**At2g34040, Apoptosis inhibitory protein 5 (API5) in Arabidopsis thaliana [AT2G34040]**

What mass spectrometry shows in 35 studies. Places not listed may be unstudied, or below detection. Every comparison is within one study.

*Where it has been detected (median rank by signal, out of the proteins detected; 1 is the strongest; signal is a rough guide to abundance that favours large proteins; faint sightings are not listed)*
- seed; no. 660 of 4600 (2 studies, 630 to 680)
- root; no. 810 of 6600 (3 studies, 720 to 950)
- leaf epidermis; no. 680 of 3700 (1 study)
- leaf epidermis (Arabidopsis thaliana with Fusarium graminearum); no. 760 of 3600 (1 study)
- whole plant; no. 1000 of 4600 (5 studies, 710 to 2200)
- dry seed; no. 990 of 2800 (1 study)
- mature pollen; no. 1100 of 3700 (1 study)
- seedling; no. 1200 of 4100 (12 studies, middle half 910 to 1600)
- rosette; no. 1000 of 2500 (1 study)
- shoot; no. 1500 of 5000 (2 studies, 1300 to 1800)
- leaf; no. 1400 of 3100 (4 studies, 1200 to 1800)
- seedling (Arabidopsis thaliana with Actinacidiphila cocklensis); no. 1500 of 2400 (1 study)
- seedling (Arabidopsis thaliana with Actinacidiphila bryophytorum); no. 1600 of 2400 (1 study)

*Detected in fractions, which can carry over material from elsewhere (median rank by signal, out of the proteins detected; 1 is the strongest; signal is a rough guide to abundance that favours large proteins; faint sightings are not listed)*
- cultured cells, clathrin-coated vesicles; no. 680 of 3400 (1 study)
- cell suspension culture, soluble fraction; no. 1200 of 6000 (1 study)
- seed, monosomes; no. 1700 of 6300 (1 study)

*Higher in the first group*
- leaves of 28-day-old Arabidopsis thaliana plants; pNHP1 line vs wild type: 1.7× (n=3)
- leaves of 28-day-old Arabidopsis thaliana plants; pNHP2 line vs wild type: 1.8× (n=3)
- seeds of Arabidopsis thaliana accession Cvi-0 vs seeds of Arabidopsis thaliana accession Col-0; Cvi-0 vs Col-0, imbibed seeds, polysomal fraction: 3.2× (n=3)

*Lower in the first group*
- seeds of Arabidopsis thaliana Col-0; 48 h vs 26 h after imbibition: 1.5× (n=3)
- Arabidopsis thaliana Col-0 plants; carbon starvation vs control with carbon: 1.6× (n=4)
- Arabidopsis thaliana plants; carbon starvation vs control with carbon, in atg7 knockout: 1.6× (n=4)
- Arabidopsis thaliana plants; nitrogen starvation vs control with nitrogen, in atg7 knockout: 1.8× (n=4)
- Arabidopsis thaliana plants; carbon starvation vs control with carbon, in atg8 nine-gene mutant: 2× (n=4)
- Arabidopsis thaliana plants; nitrogen starvation vs control with nitrogen, in atg8 nine-gene mutant: 1.5× (n=4)

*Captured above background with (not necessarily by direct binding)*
- formaldehyde-crosslinked seedlings of Arabidopsis thaliana, snRNA pull-downs with biotinylated antisense oligonucleotides; U1 snRNA pull-down vs lacZ control oligonucleotide: quantified only in U1 snRNA (n=3)
- anti-GFP pull-downs from Arabidopsis thaliana seedlings; GFP-AGO1 pull-down vs Col-0 (no GFP) control pull-down, both after 1 h at 37°C: 11× (n=4)